# Endoplasmic reticulum resident protein 29 (ERP29) in Bos taurus

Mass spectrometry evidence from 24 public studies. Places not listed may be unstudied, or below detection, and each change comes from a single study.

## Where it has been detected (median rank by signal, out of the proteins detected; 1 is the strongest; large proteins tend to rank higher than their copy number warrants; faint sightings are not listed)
  testis | #88 of 4400 (1 study)
  4-6 cell embryo | #150 of 1600 (1 study)
  embryo | #160 of 1700 (1 study)
  soft palate epithelial cells (Bos taurus with Foot-and-mouth disease virus) | #190 of 2400 (1 study)
  8-12 cell embryo | #170 of 1600 (1 study)
  anterior pituitary | #350 of 3800 (1 study)
  cumulus cells | #270 of 2100 (1 study)
  corpus luteum | #260 of 1700 (1 study)
  liver | #240 of 720 (1 study)
  submandibular gland | #560 of 3100 (1 study)
  arcuate nucleus | #700 of 4300 (1 study)
  blastocyst | #520 of 2200 (2 studies, 500 to 540)
  kidney | #850 of 5200 (1 study)
  oocytes | #330 of 700 (2 studies, 280 to 380)
  myoblasts | #880 of 4800 (1 study)
  rumen wall | #350 of 560 (1 study)
  granulosa cells | #950 of 4100 (1 study)
  milk somatic cells | #710 of 1500 (1 study)
  MDBK cells (Bos taurus with Caprine alphaherpesvirus 1) | #1100 of 3100 (1 study)
  cerebral cortex | #670 of 1200 (1 study)
  MDBK cells | #1100 of 3100 (1 study)
  endometrial epithelial cells | #1000 of 1700 (1 study)
  rumen epithelium | #1500 of 3000 (1 study)

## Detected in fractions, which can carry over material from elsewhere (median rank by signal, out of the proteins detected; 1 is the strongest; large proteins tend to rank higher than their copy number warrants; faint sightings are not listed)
  rod outer segments, membranes | #240 of 2900 (1 study)

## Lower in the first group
  mechanical injury vs uninjured, in culture medium of knee articular cartilage explants from 1-2-week-old calves: 2.5-fold (n=3)
  injury plus cytokines vs untreated, in culture medium of knee articular cartilage explants from 1-2-week-old calves: 1.9-fold (n=3)

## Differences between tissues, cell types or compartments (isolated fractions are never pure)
  outer cortex region 1 vs outer cortex region 2, in soluble fraction of lens cortex fiber cells from bovine lenses: 2.4-fold higher (n=4)